== Homo sapiens TAF6L (TAF6-like RNA polymerase II p300/CBP-associated factor-associated factor 65 kDa subunit 6L) ==

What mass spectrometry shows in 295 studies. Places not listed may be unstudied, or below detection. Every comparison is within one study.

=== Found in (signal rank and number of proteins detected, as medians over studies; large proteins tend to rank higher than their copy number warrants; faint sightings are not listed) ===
OV81.2 cells: rank 280 of 7200 (1 study)
OV231 cells: rank 420 of 7200 (1 study)
PEO1 cells: rank 920 of 6300 (1 study)
adrenal gland: rank 1100 of 6300 (1 study)
trophectoderm-like cells: rank 1700 of 8600 (1 study)
blastocyst: rank 2000 of 5800 (1 study)
KURAMOCHI cells: rank 2000 of 5100 (1 study)
SK-OV-3 cells: rank 2000 of 4900 (1 study)
Flp-In T-REx 293 cells: rank 2800 of 8300 (1 study)
A549 cells (Homo sapiens with Influenza A virus): rank 3000 of 8800 (2 studies, 1900 to 4000)
NIH:OVCAR-3 cells: rank 2300 of 4900 (1 study)
NCI-H660 cells: rank 3100 of 9500 (1 study)
D283 Med cells: rank 3200 of 9600 (1 study)
ES-2 cells: rank 2300 of 4800 (1 study)
CaOV3 cells: rank 2300 of 5000 (1 study)
OVCAR-3 cells: rank 3100 of 8700 (2 studies, 300 to 5800)
IGROV1 cells: rank 2500 of 5200 (1 study)
MDA-MB-468 cells: rank 3700 of 11000 (1 study)
A549 cells (Homo sapiens with Simian adenovirus Y25 with Severe acute respiratory syndrome coronavirus 2): rank 2800 of 6400 (1 study)
T-ALL cells: rank 3100 of 7500 (1 study)
OVSAHO cells: rank 2700 of 5000 (1 study)
HPAC cells: rank 3000 of 6100 (1 study)
LS180 cells: rank 4000 of 11000 (1 study)
TIG-3 cells: rank 3200 of 6700 (1 study)
A375 cells: rank 3500 of 8000 (5 studies, 3500 to 5400)
melanoma cells: rank 3500 of 7400 (1 study)
A549 cells (Homo sapiens with Human adenovirus C serotype 5): rank 3100 of 5600 (1 study)
Ishikawa cells: rank 3400 of 6800 (1 study)
RKO cells: rank 3400 of 7000 (5 studies, 2900 to 4200)
OPM-2 cells: rank 3800 of 8100 (1 study)
embryoid bodies: rank 3600 of 7200 (1 study)
SK-MEL-28 cells: rank 4400 of 11000 (1 study)
1321N1 cells: rank 4500 of 11000 (1 study)
BLM cells: rank 3800 of 7700 (1 study)
TEX cells: rank 3600 of 6800 (1 study)
differentiated neural progenitor cells: rank 3400 of 5900 (1 study)
NALM-6 cells: rank 4000 of 8100 (1 study)
cancer cell lines: rank 3800 of 7300 (1 study)
medulloblastoma: rank 4000 of 8200 (1 study)
NCI-H1975 cells: rank 3900 of 7900 (1 study)
OE33 cells: rank 3300 of 5500 (1 study)
LP-1 cells: rank 4000 of 8100 (1 study)
N/TERT-1 keratinocytes: rank 3700 of 6900 (1 study)
293T cells (Homo sapiens with Severe acute respiratory syndrome coronavirus 2): rank 3900 of 7600 (1 study)
NB1 cells: rank 4100 of 8300 (2 studies, 2800 to 5400)
SW480 cells: rank 3900 of 7400 (6 studies, 3600 to 5300)
medulloblastoma tumor: rank 4100 of 8300 (1 study)
293T cells: rank 3900 of 7600 (1 study)
HEK293 Flp-In cells: rank 4100 of 8400 (1 study)
VL-17A cells: rank 3500 of 6100 (1 study)
Calu-3 cells: rank 3900 of 7400 (2 studies, 3800 to 4000)
AML cells: rank 3400 of 5700 (1 study)
cardiac organoids: rank 3700 of 6600 (1 study)
MelJuSo cells: rank 3700 of 6700 (1 study)
HEK293T cells (Homo sapiens with Severe acute respiratory syndrome coronavirus 2): rank 3300 of 5200 (1 study)
Ramos cells: rank 3800 of 6800 (1 study)
HEK293 cells: rank 3900 of 7200 (22 studies, middle half 3500 to 4800)
U2OS cells: rank 4100 of 8000 (5 studies, 3400 to 5700)
HaCaT cells: rank 4400 of 9000 (2 studies, 3600 to 5200)
head and neck squamous cell carcinoma tumor: rank 4400 of 9200 (1 study)
iPSC-derived cardiomyocytes: rank 4300 of 8800 (2 studies, 4100 to 4600)
QBI-293 cells: rank 3900 of 7000 (1 study)
neural stem cells: rank 4300 of 8400 (2 studies, 3900 to 4600)
glioma stem cells: rank 3900 of 7000 (1 study)
Caco-2 cells (Homo sapiens with Severe acute respiratory syndrome coronavirus 2): rank 4000 of 7400 (1 study)
Caco-2 cells: rank 4000 of 7400 (1 study)
LNCaP cells: rank 3700 of 6300 (4 studies, 1400 to 4200)
SW620 cells: rank 4000 of 7300 (2 studies, 4000 to 4100)
K562 cells: rank 4000 of 7400 (12 studies, middle half 3300 to 4600)
CD8+ CAR-T cells: rank 3800 of 6400 (1 study)
LX-2 cells: rank 4000 of 7300 (2 studies, 3700 to 4300)
SKM-1 cells: rank 3700 of 6000 (1 study)
HEK293T cells: rank 4000 of 7200 (18 studies, middle half 3400 to 4400)
SK-MEL-147 cells: rank 4200 of 8000 (1 study)
SNU-423 cells: rank 3900 of 6600 (1 study)
HL-60 cells: rank 3600 of 5700 (3 studies, 3400 to 4000)
HMC3 cells: rank 4400 of 8200 (1 study)
JHOC-5 cells: rank 4000 of 6900 (2 studies, 3200 to 4800)
MOLT-4 cells: rank 3400 of 5000 (1 study)
Jurkat cells: rank 4200 of 7500 (7 studies, 3300 to 5000)
prostate cancer cells: rank 4800 of 9600 (1 study)
K029A cells: rank 3900 of 6300 (1 study)
Calu-3 cells (Homo sapiens with Severe acute respiratory syndrome coronavirus 2): rank 4200 of 7400 (3 studies, 3700 to 4600)
RC-K8 cells: rank 4300 of 7800 (1 study)
liver sinusoidal endothelial cells: rank 4100 of 6800 (1 study)
ML-2 cells: rank 3700 of 5800 (1 study)
Kasumi-1 cells: rank 3800 of 5900 (1 study)
iPSC-derived neural cells: rank 4500 of 8300 (1 study)
Hep3B2.1-7 cells: rank 4000 of 6600 (1 study)
Huh7 cells (Homo sapiens with Severe acute respiratory syndrome coronavirus 2): rank 4300 of 7600 (1 study)
neural progenitor cells: rank 4000 of 6700 (2 studies, 3600 to 4500)
embryonic stem cells: rank 4700 of 9000 (3 studies, 4100 to 5500)
ME-1 cells: rank 3800 of 5800 (1 study)
SNU-C5 cells (Homo sapiens with Escherichia coli): rank 4800 of 9100 (1 study)
PL-21 cells: rank 3800 of 5700 (1 study)
cervical squamous cell carcinoma cells: rank 4000 of 6300 (1 study)
KG-1 cells: rank 3900 of 6000 (1 study)
DU145 cells: rank 3900 of 6000 (1 study)
Mono-Mac-6 cells: rank 3900 of 6000 (1 study)
iPSC-derived neuronal cells: rank 4400 of 7600 (1 study)
HT-1080 cells: rank 4600 of 8500 (2 studies)
MM.1S cells: rank 4400 of 7600 (2 studies, 4000 to 4800)
hepatocytes: rank 3600 of 5100 (1 study)
Merkel cell carcinoma xenograft tumor (Homo sapiens with Mus musculus): rank 5200 of 11000 (1 study)
iPSC-derived endothelial cells: rank 4100 of 6700 (1 study)
OCI-AML3 cells: rank 3900 of 6000 (1 study)
induced pluripotent stem cells: rank 4500 of 7800 (9 studies, middle half 4000 to 5000)
NCI-H2030 cells: rank 4500 of 7900 (1 study)
TT cells: rank 4500 of 8100 (1 study)
MM6 cells: rank 3900 of 5900 (1 study)
THP-1 macrophages: rank 4300 of 7100 (1 study)
A549 cells: rank 4500 of 7900 (9 studies, middle half 3000 to 5200)
NB4 cells: rank 3900 of 6000 (1 study)
A673 cells: rank 3900 of 5900 (2 studies, 3700 to 4100)
KM12 cells: rank 4200 of 6700 (1 study)
T-REx-293 cells: rank 4800 of 8900 (1 study)
neurons: rank 3900 of 5800 (1 study)
HCT116 cells: rank 4700 of 8300 (7 studies, 3300 to 5600)
VCaP cells: rank 4400 of 7100 (1 study)
SH-SY5Y cells: rank 4700 of 8400 (9 studies, middle half 4200 to 4800)
MIA PaCa-2 cells: rank 4200 of 6500 (4 studies, 3600 to 4700)
THP-1 macrophages (Homo sapiens with Vaccinia virus): rank 4400 of 7200 (1 study)
NCI-H929 cells: rank 4800 of 8500 (1 study)
mesangial cells: rank 4300 of 6800 (1 study)
HAP1 cells: rank 4400 of 7200 (6 studies, 3900 to 6000)
MD55A3 cells: rank 4600 of 7700 (1 study)
iPSC-derived neurons: rank 4700 of 8100 (3 studies, 4600 to 5800)
SET-2 cells: rank 4000 of 5900 (1 study)
A2780 cells: rank 4500 of 7300 (3 studies, 2500 to 4800)
SNU-C5 cells: rank 4600 of 8000 (1 study)
SK-N-BE(2) cells: rank 4300 of 6800 (2 studies, 3900 to 4600)
SIG-M5 cells: rank 4000 of 5800 (1 study)
1BR3-hTERT cells: rank 4500 of 7400 (1 study)
Huh7 cells: rank 4700 of 8200 (5 studies, 4300 to 6300)
OCI-AML2 cells: rank 4100 of 6100 (1 study)
double-positive cells: rank 4000 of 5800 (1 study)
KG-1a cells: rank 4100 of 6000 (1 study)
colorectal cancer organoids: rank 4200 of 6400 (1 study)
cultured cancer cells: rank 4800 of 8300 (1 study)
iPSC-derived dopaminergic neurons: rank 4900 of 8800 (1 study)
KYSE-270 cells: rank 4800 of 8300 (1 study)
MCF-7 cells: rank 4700 of 7800 (11 studies, middle half 4000 to 5000)
U-87 MG cells: rank 4700 of 7900 (2 studies, 4300 to 5200)
CD4+ T cells: rank 4700 of 7700 (2 studies, 4300 to 5000)
OCI-Ly1 cells: rank 4700 of 7900 (1 study)
Flp-In 293 cells: rank 4600 of 7700 (1 study)
A549-ACE2 cells: rank 4200 of 6300 (1 study)
OCI-AML5 cells: rank 4100 of 5900 (1 study)
PLB-985 cells: rank 4100 of 5900 (1 study)
esophagus: rank 4200 of 6000 (1 study)
A549-ACE2 cells (Homo sapiens with Severe acute respiratory syndrome coronavirus 2): rank 4300 of 6300 (1 study)
ARPE-19 cells: rank 4900 of 8300 (1 study)
T47D cells: rank 4500 of 6900 (1 study)
foreskin fibroblasts: rank 4600 of 7200 (1 study)
glioblastoma cells: rank 5100 of 8700 (2 studies, 4200 to 5900)
LS1034 cells: rank 4800 of 7900 (1 study)
leukemic stem/progenitor cells: rank 4800 of 7800 (1 study)
A431 cells: rank 4900 of 7900 (1 study)
GP2d cells: rank 4300 of 6200 (1 study)
COR-L24 cells: rank 5100 of 8500 (1 study)
HT-29 cells: rank 5000 of 8300 (4 studies, 2500 to 6000)
HepG2 cells: rank 5000 of 8200 (8 studies, middle half 4700 to 5400)
H441 cells: rank 4900 of 7700 (2 studies, 4700 to 5100)
MAST109 cells: rank 5200 of 8700 (1 study)
PSN1 cells: rank 5200 of 8900 (1 study)
HFFF-TERT fibroblasts (Homo sapiens with Human betaherpesvirus 5): rank 4600 of 7000 (2 studies, 4200 to 5100)
SU.86.86 cells: rank 4900 of 7900 (1 study)
22Rv1 cells: rank 4600 of 7000 (2 studies, 4600 to 4700)
KM12C cells: rank 4600 of 6800 (1 study)
SK-MEL-2 cells: rank 4500 of 6600 (1 study)
LNCaP AI cells: rank 4600 of 6700 (1 study)
pancreatic cancer cells: rank 4700 of 7000 (2 studies, 4300 to 5100)
KBM-7 cells: rank 4900 of 7500 (1 study)
PC-3 cells: rank 4900 of 7600 (3 studies, 4900 to 5100)
induced neurons: rank 4900 of 7600 (3 studies, 2700 to 5300)
AsPC-1 cells: rank 4600 of 6700 (1 study)
Huh7 cells (Homo sapiens with MERS coronavirus): rank 4600 of 6900 (1 study)
SW1463 cells: rank 5200 of 8600 (1 study)
cultured breast cell line: rank 4700 of 6900 (1 study)
EBC-1 cells: rank 4800 of 7100 (1 study)
JJN-3 cells: rank 5200 of 8400 (1 study)
PANC-1 cells: rank 5100 of 7800 (3 studies, 4600 to 6000)
lung: rank 5700 of 9800 (2 studies, 5300 to 6000)
BT-549 cells: rank 4900 of 7200 (2 studies, 4600 to 5200)
MEG-01 cells: rank 5000 of 7400 (1 study)
U937 cells: rank 4900 of 7300 (1 study)
MCF10A cells: rank 4900 of 7200 (3 studies, 4400 to 5000)
Mast97 cells: rank 5400 of 8700 (1 study)
SW1990 cells: rank 4900 of 7000 (1 study)
kidney endothelial cells: rank 5400 of 8500 (1 study)
LPS141 cells: rank 5300 of 8200 (1 study)
lentoid bodies: rank 5500 of 8700 (1 study)
SEM cells: rank 5300 of 8100 (1 study)
HFFF-TERT fibroblasts: rank 4900 of 7000 (1 study)
GAMG cells: rank 5100 of 7400 (1 study)
mobilized peripheral blood CD34+ cells: rank 5400 of 8300 (1 study)
MV4-11 cells: rank 5300 of 8100 (2 studies, 4700 to 6000)
urothelial cells (Homo sapiens with BK polyomavirus): rank 5200 of 7500 (1 study)
renal proximal tubular epithelial cells: rank 5200 of 7500 (1 study)
KCNR cells: rank 5600 of 8700 (1 study)
urothelial cells: rank 5200 of 7500 (1 study)
gastric cancer cell lines: rank 5200 of 7500 (1 study)
renal proximal tubular epithelial cells (Homo sapiens with BK polyomavirus): rank 5200 of 7500 (1 study)
brain endothelial cells: rank 5600 of 8500 (1 study)
lung endothelial cells: rank 5600 of 8500 (1 study)
DLD-1 cells: rank 5800 of 8900 (3 studies, 4500 to 6000)
BT-20 cells: rank 5500 of 8100 (1 study)
endothelial colony forming cells: rank 5600 of 8300 (1 study)
kidney tubular epithelial cells: rank 5900 of 9200 (1 study)
ovarian tumor: rank 5900 of 8900 (1 study)
cardiac endothelial cells: rank 5700 of 8400 (1 study)
MDA-MB-231 cells: rank 6000 of 9400 (3 studies, 4100 to 6200)
HUVEC: rank 5800 of 8500 (1 study)
aortic endothelial cells: rank 5900 of 8600 (1 study)
lymphoma cell lines: rank 6300 of 9100 (1 study)

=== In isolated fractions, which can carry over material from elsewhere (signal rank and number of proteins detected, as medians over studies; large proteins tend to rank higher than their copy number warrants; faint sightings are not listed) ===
HEK293 cells, polysome fractions 9-10: rank 710 of 2900 (1 study)

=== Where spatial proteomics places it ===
nucleus: NCI-H2009 cells, Flp-In 293 cells, HEK293 cells, U2OS cells, iNeurons
high-density nucleosol, including ribosome: HCC827 cells, U251 cells

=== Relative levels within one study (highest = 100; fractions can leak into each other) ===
BLM cells 100, NCI-H1975 cells 94, Jurkat cells 85, SK-MEL-147 cells 76, down to LPS141 cells 45
HPAC cells 100, Panc 10.05 cells 45, MIA PaCa-2 cells 45, AsPC-1 cells 35, down to PANC-1 cells 21
fractions of neural stem cells: nucleus 100, whole 42, cytosol 38
MOLM-16 cells 100, K562 cells 82, NOMO-1 cells 50

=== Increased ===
crude chromatin fraction of human HEK293 cells | heat shock vs control | 2.7× (n=3)
crude chromatin fraction of human HEK293 cells | heat shock followed by recovery vs control | 2.3× (n=3)
human HEK293T cells | OX40L overexpression vs wild type | quantified only in OX40L cells (n=4)
human HEK293T cells | MG132 vs DMSO in cysteine-free medium | 2× (n=4)
H9 human embryonic stem cells differentiating into induced neurons by NGN2 induction | day 6 vs day 0 of neuronal differentiation | 1.3× (n=2)
H9 human embryonic stem cells differentiating into induced neurons by NGN2 induction | day 8 vs day 0 of neuronal differentiation | 1.3× (n=2)
H9 human embryonic stem cells differentiating into induced neurons by NGN2 induction | day 10 vs day 0 of neuronal differentiation | 1.4× (n=2)
human KOLF2.1J iPSCs differentiated into neurons in culture | day 3 of neuronal differentiation vs undifferentiated iPSCs | 1.5× (n=5)
human KOLF2.1J iPSCs differentiated into neurons in culture | day 7 of neuronal differentiation vs undifferentiated iPSCs | 1.8× (n=5)
human K029A melanoma cells | chronic BRAF-inhibitor resistant vs parental, both DMSO-treated | 1.4× (n=3)
early-stage non-small cell lung cancer tumours | large cell neuroendocrine carcinoma vs adenocarcinoma | 1.3× (n=10)
human MDA-MB-231 triple-negative breast cancer cells | radioresistant vs parental (radiosensitive) | 1.7× (n=3)
in vitro differentiated human SGBS adipocytes | 10 µM TBBPS vs DMSO (8 days) | 1.6× (n=4)
human SH-SY5Y neuroblastoma cells | retinoic acid (7 days) vs vehicle | quantified only in RA 7 d (n=3)
human SH-SY5Y neuroblastoma cells | differentiated vs undifferentiated, wild type | 1.8× (n=3)

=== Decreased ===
human A375 melanoma cells | CR-1-31-B (10 nM, 36 h) vs DMSO | 1.7× (n=4)
patient-derived GNS166 glioma stem cells cultured as adherent neural stem cell cultures | 5 µM FRB56 vs untreated | 1.6× (n=4)
human HCT116 colorectal cancer cells | CSC-enriched spheroids in serum-free 3D culture vs adherent parental cells in serum-containing medium | 4.6× (n=3)
human HL-60 acute myeloid leukemia cells | venetoclax-azacitidine resistant subline vs parental | 1.6× (n=4)
human Huh7.5 hepatoma cells transduced with lentivirus | Zika virus infection vs mock, in empty-vector control cells | quantified only in control mock (n=4)
human induced pluripotent stem cells 201B7 vs human dermal fibroblasts HDF1388 in culture | iPSC 201B7 vs parental dermal fibroblasts | 1.8× (n=3)
human KOLF2.1J iPSCs differentiated into neurons in culture | day 14 of neuronal differentiation vs undifferentiated iPSCs | 2.4× (n=5)
human KOLF2.1J iPSCs differentiated into neurons in culture | day 21 of neuronal differentiation vs undifferentiated iPSCs | 2.6× (n=5)
human Ff-I01 iPSCs differentiated into hepatocyte-like cells in 2D culture | day 17 of differentiation vs day 0 iPSCs | 2× (n=2)
human Ff-I01 iPSCs differentiated into hepatocyte-like cells in 2D culture | day 21 of differentiation vs day 0 iPSCs | 2× (n=3)
NP-40-soluble proteins of human K562 cells | heat shock (0 h recovery) vs mock shock | 1.6× (n=3)
NP-40-soluble proteins of human K562 cells | heat shock (1 h recovery) vs mock shock | 1.4× (n=3)
NP-40-soluble proteins of human K562 cells | heat shock (2 h recovery) vs mock shock | 1.3× (n=3)
human LNCaP cells grown in charcoal-stripped serum medium | 10 nM R1881 vs ethanol vehicle | 1.9× (n=3)
human LNCaP cells | compound T (48 h) vs DMSO | 1.6× (n=3)
human PC3 cells | compound T (48 h) vs DMSO | 1.6× (n=3)
human ReNcell neural stem cells differentiated into neurons | day 8 vs day 0 of neuronal induction, 2D culture | 1.5× (n=2)
human ReNcell neural stem cells differentiated into neurons | day 18 vs day 0 of neuronal induction, 2D culture | 1.6× (n=2)
chromatin fraction of human U2OS cells | H2O2 (60 min) vs untreated | 1.5× (n=4)

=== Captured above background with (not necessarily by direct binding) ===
streptavidin pull-downs of biotinylated proteins from human A549 cells expressing BRD9-TurboID vs streptavidin pull-downs of biotinylated proteins from human A549 cells expressing mCherry-TurboID | BRD9-TurboID vs mCherry-TurboID control | 3.8× (n=3)
streptavidin pull-downs from human HCT116 cells | base-edited endogenous p53-BirA* fusion vs uncut T2A-BirA* cells (no guide RNA) | 5.5× (n=3)
anti-IGF2BP3 or control IgG immunoprecipitates from human HCT116 cells | anti-IGF2BP3 pull-down with RNase wash vs control IgG, DMSO vehicle | quantified only in IGF2BP3 DMSO RNase (n=3)
anti-HA pull-downs from human HEK293 cells | P44L HA-N-MYC pull-down vs control pull-down | quantified only in P44L N-MYC (n=2)
anti-GFP pull-downs from human HEK293 cells transfected with GFP or GFP-Scribble | GFP-Scribble pull-down vs GFP alone | 2.6× (n=3)
streptavidin pull-downs from human HEK293T cells transiently expressing BirA* fusion proteins | BirA*-CoREST1 pull-down vs BirA*-NLS | 2.7× (n=3)
BioID streptavidin pull-downs from human HEK293T cells | TRMT112-BirA* pull-down vs eGFP-BirA* | quantified only in TRMT112 WT (n=5)
Af1521 macrodomain pull-downs from human HEK293T cells expressing YFP-PARP14 vs empty control-bead pull-downs from human HEK293T cells expressing YFP-PARP14 | Af1521 beads vs empty beads, with wild-type PARP14 expressed | 4× (n=5, technical repeats)
Af1521 macrodomain pull-downs from human HEK293T cells expressing YFP-PARP14 vs empty control-bead pull-downs from human HEK293T cells expressing YFP-PARP14 | Af1521 beads vs empty beads, with macrodomain 1 mutant PARP14 expressed | 4.9× (n=5, technical repeats)
anti-FLAG pull-downs from human HEK293T cells expressing dCas9 and a CXCR4-targeting gRNA | MCP-BEL1-VP16x2 pull-down vs unfused MCP pull-down | quantified only in BEL1-VP16x2 (n=4)
anti-FLAG pull-downs from human HEK293T cells expressing dCas9 and a CXCR4-targeting gRNA | MCP-VP16x2-BEL1 pull-down vs unfused MCP pull-down | quantified only in VP16x2-BEL1 (n=4)
anti-GFP pull-downs from human MDA-MB-231 breast cancer cells stably expressing GFP or GFP-PRICKLE1 | GFP-PRICKLE1 pull-down vs GFP alone | quantified only in GFP-PRICKLE1 (n=2)
streptavidin pull-downs of biotinylated proteins from human MRC-5/hTERT lung fibroblasts expressing TurboID fusions | IRF9-TurboID vs TurboID-GFP, both with IFN-α2 for 20 min | quantified only in IRF9 20 min (n=3)
streptavidin pull-downs of biotinylated proteins from human MRC-5/hTERT lung fibroblasts expressing TurboID fusions | IRF9-TurboID vs TurboID-GFP, both with IFN-α2 for 120 min | quantified only in IRF9 120 min (n=3)
streptavidin pull-downs of biotinylated proteins from human RKO cells expressing TurboID-TRIM52 vs streptavidin pull-downs of biotinylated proteins from human RKO cells expressing TurboID-EGFP | TurboID-TRIM52 pull-down vs TurboID-EGFP pull-down, both untreated | 3.5× (n=3)
anti-FLAG pull-downs from human SW620 colon cancer cells | Flag-Tet2CD pull-down vs empty vector pull-down | quantified only in SW620 Tet2CD (n=3, technical repeats)

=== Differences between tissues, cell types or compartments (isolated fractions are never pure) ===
Homo sapiens CD4+ T cells | nucleus vs cytosol, resting cells | 7.6× higher (n=3)
Homo sapiens | foreskin fibroblasts vs H9 embryonic stem cells | 1.4× lower (n=3)
Homo sapiens foreskin fibroblasts | nuclear vs cytoplasmic fraction, mock-infected | quantified only in Nucleus mock (n=3)
Homo sapiens HEK293F cells | nuclear fraction vs cytoplasmic fraction | 5.2× higher (n=4)
human HEK293T cells expressing cleavable epitope-tagged SEC61b | microsomes vs cell lysate | 1.4× lower (n=3)
Homo sapiens | HT-29 cells vs iPSCs | 1.7× higher (n=3)
human neural stem cells | nucleus vs whole cell input | 2.1× higher (n=4)
human neural stem cells | nucleus vs cytosol | 2.3× higher (n=4)
Homo sapiens | RKO cells vs iPSCs | 1.3× higher (n=3)

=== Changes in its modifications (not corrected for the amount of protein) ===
S491 phosphorylation (Q9Y6J9): human cardiac myocytes (HCM) in culture | 10% serum (10 min) vs untreated | 6.2× higher (n=4)
S589 phosphorylation (Q9Y6J9): human BL-2 Burkitt lymphoma cells | 30 min anti-IgM stimulation vs unstimulated, both with DMSO solvent | 1.5× lower (n=2)
S589 phosphorylation (Q9Y6J9): human HaCaT cells | 10% serum (10 min) vs untreated | 8.4× lower (n=4)
Y586 phosphorylation (Q9Y6J9): human HaCaT cells | 10% serum (10 min) vs untreated | 91× higher (n=4)